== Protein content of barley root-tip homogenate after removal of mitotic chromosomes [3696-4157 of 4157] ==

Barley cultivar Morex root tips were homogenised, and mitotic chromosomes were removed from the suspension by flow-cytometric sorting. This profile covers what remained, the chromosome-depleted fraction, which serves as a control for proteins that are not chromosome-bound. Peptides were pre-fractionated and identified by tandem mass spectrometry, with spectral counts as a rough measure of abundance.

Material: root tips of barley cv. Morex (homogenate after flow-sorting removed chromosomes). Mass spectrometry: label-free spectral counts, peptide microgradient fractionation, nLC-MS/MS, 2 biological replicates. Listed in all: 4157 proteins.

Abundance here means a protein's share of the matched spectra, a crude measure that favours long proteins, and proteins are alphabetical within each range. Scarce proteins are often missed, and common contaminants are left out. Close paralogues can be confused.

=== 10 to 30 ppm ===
id,protein name
A0A287DXN5,Uncharacterized protein
A0A287DXP2,Uncharacterized protein
A0A287E0R6,Abhydrolase_3 domain-containing protein
A0A287E0T7,Abhydrolase_3 domain-containing protein
A0A287E0T9,Abhydrolase_3 domain-containing protein
A0A287E0V5,Abhydrolase_3 domain-containing protein
A0A287E555,Uncharacterized protein
A0A287ECT8,Cytosine-specific methyltransferase
A0A287EJW0,Uncharacterized protein
A0A287EJZ6,Uncharacterized protein
A0A287EK00,Uncharacterized protein
A0A287EW45,CYTOSOL_AP domain-containing protein
A0A287EW53,CYTOSOL_AP domain-containing protein
A0A287EW72,CYTOSOL_AP domain-containing protein
A0A287F0C2,Phosphotransferase
A0A287F0D5,Phosphotransferase
A0A287F3G7,EMC1_C domain-containing protein
A0A287F3I6,Uncharacterized protein
A0A287F3J3,Uncharacterized protein
A0A287F473,Uncharacterized protein
A0A287F485,Uncharacterized protein
A0A287F496,Uncharacterized protein
A0A287F6F5,Inosine triphosphate pyrophosphatase
A0A287FDB5,Uncharacterized protein
A0A287FDC4,Uncharacterized protein
A0A287FHU9,Protein kinase domain-containing protein
A0A287FHW1,Protein kinase domain-containing protein
A0A287FI94,Uncharacterized protein
A0A287G1T2,Structural maintenance of chromosomes protein
A0A287G1T3,Structural maintenance of chromosomes protein
A0A287G1T5,Structural maintenance of chromosomes protein
A0A287G1U1,Structural maintenance of chromosomes protein
A0A287G1U2,Structural maintenance of chromosomes protein
A0A287G1U3,Structural maintenance of chromosomes protein
A0A287G1V4,Structural maintenance of chromosomes protein
A0A287G1V6,Structural maintenance of chromosomes protein
A0A287G1V7,Structural maintenance of chromosomes protein
A0A287G1V8,Structural maintenance of chromosomes protein
A0A287G5N8,PWWP domain-containing protein
A0A287G5P1,PWWP domain-containing protein
A0A287G5P2,PWWP domain-containing protein
A0A287G5Q1,PWWP domain-containing protein
A0A287G9M8,Uncharacterized protein
A0A287GE49,MHD domain-containing protein
A0A287GLX6,Uncharacterized protein
A0A287GLZ4,FAS1 domain-containing protein
A0A287GMG0,cobW domain-containing protein
A0A287GTW2,WD_REPEATS_REGION domain-containing protein
A0A287GWK2,MHD domain-containing protein
A0A287GWQ7,MHD domain-containing protein
A0A287H360,Uncharacterized protein
A0A287H364,Uncharacterized protein
A0A287H3C5,UDPGT domain-containing protein
A0A287H3C8,UDPGT domain-containing protein
A0A287HG34,Thymidylate_kin domain-containing protein
A0A287HG55,Uncharacterized protein
A0A287HPN9,Proteasome subunit alpha type
A0A287HPP5,Proteasome endopeptidase complex
A0A287HR98,Uncharacterized protein
A0A287HRB2,Uncharacterized protein
A0A287HRE3,Uncharacterized protein
A0A287HRE9,Uncharacterized protein
A0A287HRJ8,Uncharacterized protein
A0A287HRL8,Uncharacterized protein
A0A287HRM8,Uncharacterized protein
A0A287HRN8,Uncharacterized protein
A0A287HRP6,Uncharacterized protein
A0A287HZ42,Uncharacterized protein
A0A287HZ59,PCI domain-containing protein
A0A287HZ64,PCI domain-containing protein
A0A287HZG4,Uncharacterized protein
A0A287HZG9,PCI domain-containing protein
A0A287I1I9,Helicase ATP-binding domain-containing protein
A0A287I1S0,Helicase ATP-binding domain-containing protein
A0A287I1V0,Helicase ATP-binding domain-containing protein
A0A287I1W0,Helicase ATP-binding domain-containing protein
A0A287IBB5,Dynamin-type G domain-containing protein
A0A287IBC4,Uncharacterized protein
A0A287IBE2,Uncharacterized protein
A0A287IBI1,Dynamin-type G domain-containing protein
A0A287INL5,Iso_dh domain-containing protein
A0A287IRE0,Uncharacterized protein
A0A287IRH3,Uncharacterized protein
A0A287IRJ0,Uncharacterized protein
A0A287IRL1,Uncharacterized protein
A0A287ITX4,Isocitrate dehydrogenase
A0A287IWT8,Starch synthase chloroplastic/amyloplastic
A0A287IWU0,Starch synthase chloroplastic/amyloplastic
A0A287IWU5,Starch synthase chloroplastic/amyloplastic
A0A287IWU8,Starch synthase chloroplastic/amyloplastic
A0A287IWW6,Starch synthase chloroplastic/amyloplastic
A0A287IWY0,Starch synthase chloroplastic/amyloplastic
A0A287IWZ0,Starch synthase chloroplastic/amyloplastic
A0A287IWZ7,Starch synthase chloroplastic/amyloplastic
A0A287JBX4,Uncharacterized protein
A0A287JBY0,Uncharacterized protein
A0A287JBY6,Uncharacterized protein
A0A287JBZ0,Uncharacterized protein
A0A287JC59,Uncharacterized protein
A0A287JC63,Uncharacterized protein
A0A287JC64,Uncharacterized protein
A0A287JC69,Uncharacterized protein
A0A287JCA0,Uncharacterized protein
A0A287JCA5,Uncharacterized protein
A0A287JEU0,Uncharacterized protein
A0A287JM92,DUF3700 domain-containing protein
A0A287K2N9,AAA domain-containing protein
A0A287K2S5,AAA domain-containing protein
A0A287K2W3,AAA domain-containing protein
A0A287K5M2,S5A_REDUCTASE domain-containing protein
A0A287K5M6,S5A_REDUCTASE domain-containing protein
A0A287KJR0,Uncharacterized protein
A0A287KRK1,MoCF_biosynth domain-containing protein
A0A287KRK2,MoCF_biosynth domain-containing protein
A0A287KTF2,E2_bind domain-containing protein
A0A287KTF6,ThiF domain-containing protein
A0A287KTI1,Uncharacterized protein
A0A287KTI6,Uncharacterized protein
A0A287KTJ0,Uncharacterized protein
A0A287KUL8,Uncharacterized protein
A0A287LHW1,Proteasome subunit alpha type
A0A287LHW4,Proteasome subunit alpha type
A0A287LHW8,Proteasome subunit alpha type
A0A287LHX0,Proteasome subunit alpha type
A0A287LI49,Uncharacterized protein
A0A287LSY1,Uncharacterized protein
A0A287LVH8,FAD-binding FR-type domain-containing protein
A0A287LVI3,FAD-binding FR-type domain-containing protein
A0A287LVJ4,FAD-binding FR-type domain-containing protein
A0A287LVK5,FAD-binding FR-type domain-containing protein
A0A287LVL7,FAD-binding FR-type domain-containing protein
A0A287M3Z2,Rab-GAP TBC domain-containing protein
A0A287M400,Rab-GAP TBC domain-containing protein
A0A287M405,Rab-GAP TBC domain-containing protein
A0A287M406,Rab-GAP TBC domain-containing protein
A0A287MBI3,AP-4 complex subunit epsilon
A0A287MGQ6,MGS domain-containing protein
A0A287MGQ9,MGS domain-containing protein
A0A287MGR1,MGS domain-containing protein
A0A287MGR2,MGS domain-containing protein
A0A287MGR4,MGS domain-containing protein
A0A287MGR5,MGS domain-containing protein
A0A287MGS0,MGS domain-containing protein
A0A287MGS8,MGS domain-containing protein
A0A287MPQ9,Uncharacterized protein
A0A287MUK6,Uncharacterized protein
A0A287MWH1,Uncharacterized protein
A0A287MZY8,Uncharacterized protein
A0A287N3E2,IGR domain-containing protein
A0A287N3P5,Threonine dehydratase
A0A287NFW3,Uncharacterized protein
A0A287NLB5,Uncharacterized protein
A0A287NLD6,Uncharacterized protein
A0A287NLN7,Uncharacterized protein
A0A287NLS2,Uncharacterized protein
A0A287NTX1,U2 snRNP auxiliary factor large subunit
A0A287NTX4,U2 snRNP auxiliary factor large subunit
A0A287NTX9,U2 snRNP auxiliary factor large subunit
A0A287NTY4,U2 snRNP auxiliary factor large subunit
A0A287NTY6,U2 snRNP auxiliary factor large subunit
A0A287NTZ0,U2 snRNP auxiliary factor large subunit
A0A287NTZ2,U2 snRNP auxiliary factor large subunit
A0A287NTZ6,U2 snRNP auxiliary factor large subunit
A0A287NTZ8,U2 snRNP auxiliary factor large subunit
A0A287NU48,U2 snRNP auxiliary factor large subunit
A0A287NU63,U2 snRNP auxiliary factor large subunit
A0A287NU68,U2 snRNP auxiliary factor large subunit
A0A287NU73,U2 snRNP auxiliary factor large subunit
A0A287NU76,U2 snRNP auxiliary factor large subunit
A0A287NU84,U2 snRNP auxiliary factor large subunit
A0A287NU88,Uncharacterized protein
A0A287NU93,U2 snRNP auxiliary factor large subunit
A0A287NUP0,Uncharacterized protein
A0A287NUP5,U2 snRNP auxiliary factor large subunit
A0A287NUQ0,U2 snRNP auxiliary factor large subunit
A0A287NUQ5,U2 snRNP auxiliary factor large subunit
A0A287NXV6,H/ACA ribonucleoprotein complex subunit
A0A287NYA3,H/ACA ribonucleoprotein complex subunit
A0A287NZQ2,Macro domain-containing protein
A0A287NZQ7,Uncharacterized protein
A0A287NZR0,Macro domain-containing protein
A0A287NZR6,Uncharacterized protein
A0A287NZV1,Uncharacterized protein
A0A287P023,Macro domain-containing protein
A0A287P0S2,Uncharacterized protein
A0A287P0Z8,Uncharacterized protein
A0A287P117,Uncharacterized protein
A0A287P150,Uncharacterized protein
A0A287P1B5,Uncharacterized protein
A0A287P236,Uncharacterized protein
A0A287P2X0,ATP-dependent Clp protease proteolytic subunit
A0A287PFT1,Protein kinase domain-containing protein
A0A287PFV4,X8 domain-containing protein
A0A287PFV9,X8 domain-containing protein
A0A287PFY1,X8 domain-containing protein
A0A287PG04,X8 domain-containing protein
A0A287PGA0,X8 domain-containing protein
A0A287PGX4,X8 domain-containing protein
A0A287PH95,Uncharacterized protein
A0A287PI95,NTP_transferase domain-containing protein
A0A287PIA6,NTP_transferase domain-containing protein
A0A287PIK3,NTP_transferase domain-containing protein
A0A287PJB7,NTP_transferase domain-containing protein
A0A287PJX8,AA_TRNA_LIGASE_II domain-containing protein
A0A287PM89,YTH domain-containing protein
A0A287PMB4,YTH domain-containing protein
A0A287PMG6,YTH domain-containing protein
A0A287PMJ4,YTH domain-containing protein
A0A287PNE5,YTH domain-containing protein
A0A287PNF0,YTH domain-containing protein
A0A287PQT0,Uncharacterized protein
A0A287PQX8,Uncharacterized protein
A0A287PR20,Uncharacterized protein
A0A287PRV5,Uncharacterized protein
A0A287PZQ7,TYR_PHOSPHATASE_2 domain-containing protein
A0A287PZQ8,TYR_PHOSPHATASE_2 domain-containing protein
A0A287PZR9,TYR_PHOSPHATASE_2 domain-containing protein
A0A287PZS6,TYR_PHOSPHATASE_2 domain-containing protein
A0A287PZT3,TYR_PHOSPHATASE_2 domain-containing protein
A0A287PZY2,TYR_PHOSPHATASE_2 domain-containing protein
A0A287Q0K7,TYR_PHOSPHATASE_2 domain-containing protein
A0A287Q0L2,TYR_PHOSPHATASE_2 domain-containing protein
A0A287QCC3,Uncharacterized protein
A0A287QRK0,eIF-5a domain-containing protein
A0A287QRY6,Eukaryotic translation initiation factor 5A
A0A287QS35,Eukaryotic translation initiation factor 5A
A0A287QS49,Eukaryotic translation initiation factor 5A
A0A287QYN1,Uncharacterized protein
A0A287R0T8,Homoserine dehydrogenase
A0A287R126,Homoserine dehydrogenase
A0A287R992,Ferrochelatase
A0A287R9H2,Ferrochelatase
A0A287R9N0,Ferrochelatase
A0A287RU36,DOMON domain-containing protein
A0A287S6Y1,Transmembrane 9 superfamily member
A0A287S8D5,Uncharacterized protein
A0A287S8D7,Uncharacterized protein
A0A287S8E0,Uncharacterized protein
A0A287S8E2,Uncharacterized protein
A0A287S8E3,Uncharacterized protein
A0A287S8E7,Uncharacterized protein
A0A287S8F0,Uncharacterized protein
A0A287S8F3,Uncharacterized protein
A0A287S8F4,Uncharacterized protein
A0A287S8F7,Uncharacterized protein
A0A287S8F9,Uncharacterized protein
A0A287S8G3,Uncharacterized protein
A0A287S8G4,Uncharacterized protein
A0A287S8H9,Uncharacterized protein
A0A287S8J1,Uncharacterized protein
A0A287S8K0,Uncharacterized protein
A0A287S8K5,Uncharacterized protein
A0A287S8L4,Uncharacterized protein
A0A287S8N0,Uncharacterized protein
A0A287S8N4,Uncharacterized protein
A0A287S8N9,Uncharacterized protein
A0A287S8P9,Uncharacterized protein
A0A287S8Q4,Uncharacterized protein
A0A287SMJ2,H15 domain-containing protein
A0A287SMU0,Vacuolar protein sorting-associated protein 35
A0A287SNW6,Uncharacterized protein
A0A287SNX0,Uncharacterized protein
A0A287SQL0,TOP4c domain-containing protein
A0A287SQL3,TOP4c domain-containing protein
A0A287SQL8,TOP4c domain-containing protein
A0A287SQS6,TOP4c domain-containing protein
A0A287SQU0,TOP4c domain-containing protein
A0A287SQV4,TOP4c domain-containing protein
A0A287SSJ1,Fes1 domain-containing protein
A0A287SSS2,TOG domain-containing protein
A0A287SWM6,Cellulose synthase
A0A287SWQ0,Cellulose synthase
A0A287T1N8,AMPK1_CBM domain-containing protein
A0A287T2K6,Uncharacterized protein
A0A287T5D9,Ubiquitin-like domain-containing protein
A0A287T5E3,Ubiquitin-like domain-containing protein
A0A287T5E9,Ubiquitin-like domain-containing protein
A0A287T5M1,Ubiquitin-like domain-containing protein
A0A287T5N1,Ubiquitin-like domain-containing protein
A0A287TAG4,GST C-terminal domain-containing protein
A0A287TAH5,GST C-terminal domain-containing protein
A0A287TAP0,Uncharacterized protein
A0A287TAP5,GST C-terminal domain-containing protein
A0A287TAQ8,GST C-terminal domain-containing protein
A0A287THZ9,Protein arginine N-methyltransferase
A0A287TI52,SQHop_cyclase_C domain-containing protein
A0A287TI69,Terpene cyclase/mutase family member
A0A287TID7,Protein arginine N-methyltransferase
A0A287TRG1,Uncharacterized protein
A0A287TRU3,Uncharacterized protein
A0A287U3A1,Isocitrate dehydrogenase
A0A287U5M4,Uncharacterized protein
A0A287U919,Uncharacterized protein
A0A287UBL8,ATP-dependent Clp protease proteolytic subunit
A0A287UBM0,ATP-dependent Clp protease proteolytic subunit
A0A287UBQ7,OB domain-containing protein
A0A287UBS7,ATP-dependent Clp protease proteolytic subunit
A0A287UBT6,OB domain-containing protein
A0A287UBU0,Uncharacterized protein
A0A287UBV1,ATP-dependent Clp protease proteolytic subunit
A0A287UBV4,ATP-dependent Clp protease proteolytic subunit
A0A287UBV8,ATP-dependent Clp protease proteolytic subunit
A0A287UC85,ATP-dependent Clp protease proteolytic subunit
A0A287UC90,ATP-dependent Clp protease proteolytic subunit
A0A287UF81,Glutathione peroxidase
A0A287UHQ2,Uncharacterized protein
A0A287UJT0,AAA domain-containing protein
A0A287UJT4,AAA domain-containing protein
A0A287UJT5,AAA domain-containing protein
A0A287UJU2,AAA domain-containing protein
A0A287UK60,AAA domain-containing protein
A0A287UK66,AAA domain-containing protein
A0A287UKE4,Uncharacterized protein
A0A287UW12,AA_TRNA_LIGASE_II domain-containing protein
A0A287UW15,AA_TRNA_LIGASE_II domain-containing protein
A0A287UW17,AA_TRNA_LIGASE_II domain-containing protein
A0A287UW66,AA_TRNA_LIGASE_II domain-containing protein
A0A287V6E4,Uncharacterized protein
A0A287VEL4,RRM domain-containing protein
A0A287VFK0,Uncharacterized protein
A0A287VFP8,Uncharacterized protein
A0A287VFU1,Uncharacterized protein
A0A287VI88,Uncharacterized protein
A0A287VIU0,Uncharacterized protein
A0A287VIV3,Uncharacterized protein
A0A287VNZ3,ATP-dependent 6-phosphofructokinase
A0A287VPG1,ATP-dependent 6-phosphofructokinase
A0A287VPG6,ATP-dependent 6-phosphofructokinase
A0A287VSX1,AP-1 complex subunit gamma
A0A287VSX6,AP-1 complex subunit gamma
A0A287VSY2,AP-1 complex subunit gamma
A0A287VSZ2,AP-1 complex subunit gamma
A0A287VSZ9,AP-1 complex subunit gamma
A0A287VT16,AP-1 complex subunit gamma
A0A287VT21,AP-1 complex subunit gamma
A0A287VT26,AP-1 complex subunit gamma
A0A287VT30,AP-1 complex subunit gamma
A0A287VT35,AP-1 complex subunit gamma
A0A287VT84,AP-1 complex subunit gamma
A0A287VT93,AP-1 complex subunit gamma
A0A287VTI2,AP-1 complex subunit gamma
A0A287VTI7,AP-1 complex subunit gamma
A0A287VTJ2,AP-1 complex subunit gamma
A0A287VTN2,Proteasome subunit alpha type
A0A287W2W5,AAA domain-containing protein
A0A287W2W9,AAA domain-containing protein
A0A287W2X7,AAA domain-containing protein
A0A287W2Y2,AAA domain-containing protein
A0A287W348,AAA domain-containing protein
A0A287W356,AAA domain-containing protein
A0A287W363,AAA domain-containing protein
A0A287W3S0,AAA domain-containing protein
A0A287W3S5,AAA domain-containing protein
A0A287W3T1,AAA domain-containing protein
A0A287WEQ8,Transmembrane 9 superfamily member
A0A287WER7,Transmembrane 9 superfamily member
A0A287WJR2,TOG domain-containing protein
A0A287WJY3,Uncharacterized protein
A0A287WL26,Uncharacterized protein
A0A287WL37,Uncharacterized protein
A0A287WL44,Uncharacterized protein
A0A287WL61,Uncharacterized protein
A0A287WL70,Uncharacterized protein
A0A287WP25,Uncharacterized protein
A0A287WP26,Uncharacterized protein
A0A287X207,Uncharacterized protein
A0A287X212,Uncharacterized protein
A0A287X220,Uncharacterized protein
A0A287X226,Uncharacterized protein
A0A287X351,Uncharacterized protein
A0A287X3A6,Uncharacterized protein
A0A287X3Z3,Elongation factor G mitochondrial
A0A287X432,Elongation factor G mitochondrial
A0A287X480,Elongation factor G mitochondrial
A0A287X5S9,Uncharacterized protein
A0A287X5X5,Uncharacterized protein
A0A287X610,Uncharacterized protein
A0A287X615,Uncharacterized protein
A0A287X8Y6,ThiF domain-containing protein
A0A287X985,ThiF domain-containing protein
A0A287X9L4,Phospholipase D
A0A287XQ53,Uncharacterized protein
A0A287XQ57,Uncharacterized protein
A0A287XQ62,Uncharacterized protein
A0A287XQ65,Uncharacterized protein
A0A287XQ70,Uncharacterized protein
A0A287XQ77,Uncharacterized protein
A0A287XQ82,Uncharacterized protein
A0A287XQ93,Uncharacterized protein
A0A287XQC4,Uncharacterized protein
A0A287XQC8,Uncharacterized protein
A0A287XQD3,Uncharacterized protein
A0A287XQE2,Uncharacterized protein
A0A287XQE7,Uncharacterized protein
A0A287XQF9,Uncharacterized protein
A0A287XQG5,Uncharacterized protein
A0A287XQH0,Uncharacterized protein
A0A287XQH5,Uncharacterized protein
A0A287XQI0,Uncharacterized protein
A0A287XQI5,Uncharacterized protein
A0A287XQK3,Uncharacterized protein
A0A287XQK8,Uncharacterized protein
A0A287XQL3,Uncharacterized protein
A0A287XQL6,Uncharacterized protein
A0A287XQM5,Uncharacterized protein
A0A287XWH4,DUF2012 domain-containing protein
A0A287XWL9,DUF2012 domain-containing protein
A0A287XWP6,DUF2012 domain-containing protein
EIF6,Eukaryotic translation initiation factor 6
F2DST8,Predicted protein
F2DWF5,Starch synthase chloroplastic/amyloplastic
LOC123395209,Predicted protein
LOC123395315,Protein arginine N-methyltransferase 1
LOC123401394,Protein CROWDED NUCLEI 1
LOC123401469,Glutathione peroxidase
LOC123401774,serine--tRNA ligase
LOC123405978,Probable voltage-gated potassium channel subunit beta
LOC123406116,Terpene cyclase/mutase family member
LOC123407044,Phospholipase D
LOC123407427,Predicted protein
LOC123407688,Predicted protein
LOC123408052,Proteasome subunit alpha type
LOC123413408,Elongation factor G mitochondrial
LOC123425030,Pre-mRNA-splicing factor SYF1
LOC123425081,Predicted protein
LOC123427331,C2 domain-containing protein
LOC123429162,poly(A)-specific ribonuclease
LOC123430979,Non-specific serine/threonine protein kinase
LOC123443189,Predicted protein
LOC123443511,Argonaute 4
LOC123443518,Predicted protein
LOC123444041,Ribokinase
LOC123445755,Predicted protein
LOC123446762,Predicted protein
LOC123446792,Predicted protein
LOC123447983,Predicted protein
LOC123448455,Predicted protein
LOC123448556,H/ACA ribonucleoprotein complex subunit
LOC123449621,Predicted protein
LOC123450459,cobW domain-containing protein
LOC123452787,Vacuolar protein sorting-associated protein 35
M0UKZ0,Uncharacterized protein
M0UPR9,TOG domain-containing protein
M0VE02,X8 domain-containing protein
M0VE87,Uncharacterized protein
M0VMP1,Uncharacterized protein
M0VVN6,Uncharacterized protein
M0VW23,MHD domain-containing protein
M0W4G3,Uncharacterized protein
M0W4P0,Starch synthase chloroplastic/amyloplastic
M0WMM1,HABP4_PAI-RBP1 domain-containing protein
M0WQE8,Proteasome subunit beta
M0X4B1,Elongation factor G mitochondrial
M0X8J7,Phosphotransferase
M0XH03,S5A_REDUCTASE domain-containing protein
M0Y1U7,AP-1 complex subunit gamma
M0YBN0,U2 snRNP auxiliary factor large subunit
M0YJ05,Uncharacterized protein
M0YMJ3,TYR_PHOSPHATASE_2 domain-containing protein
M0ZAF4,Uncharacterized protein
M0ZAG1,TOG domain-containing protein
SEX4,Starch excess 4